OsJ_17636 (Glutathione synthetase), Oryza sativa

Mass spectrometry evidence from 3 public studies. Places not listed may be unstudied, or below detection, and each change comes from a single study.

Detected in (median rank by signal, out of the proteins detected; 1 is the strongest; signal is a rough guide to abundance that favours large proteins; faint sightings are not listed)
  leaf	no. 1700 of 7800 (3 studies, 1500 to 4500)
  seed	no. 3800 of 6000 (1 study)

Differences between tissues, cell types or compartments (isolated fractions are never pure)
  seed vs leaf — Oryza sativa — 2.8-fold lower (n=3)